Title: Chaperonin CPN60-2, mitochondrial (LOC100788248) in Glycine max

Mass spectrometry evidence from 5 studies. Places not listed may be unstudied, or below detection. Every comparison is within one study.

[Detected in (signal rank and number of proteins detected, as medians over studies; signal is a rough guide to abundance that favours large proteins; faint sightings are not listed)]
- radicle: #340 of 3100 (1 study)
- root: #640 of 5500 (1 study)
- alternative protein food: #1800 of 4300 (1 study)
- leaf: #2200 of 4500 (2 studies, 410 to 4000)